== Plasmodium falciparum PF3D7_1447100, Uncharacterized protein ==

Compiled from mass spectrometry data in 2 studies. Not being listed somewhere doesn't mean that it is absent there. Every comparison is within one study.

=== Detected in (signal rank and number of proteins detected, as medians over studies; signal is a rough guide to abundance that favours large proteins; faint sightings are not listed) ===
  asexual blood stage (Plasmodium falciparum with Homo sapiens): #2400 of 5900 (1 study)
  gametocytes: #2500 of 4300 (1 study)

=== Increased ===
  Plasmodium falciparum gametocytes in cultured human red blood cells; GD1 knockout vs wild type, day 3: 1.6× (n=5)
  Plasmodium falciparum gametocytes in cultured human red blood cells; GD1 knockout vs wild type, day 5: 1.7× (n=5)
  Plasmodium falciparum IGP2 gametocytes in cultured human red blood cells; DPL deletion vs wild type, day 9: 2.1× (n=4)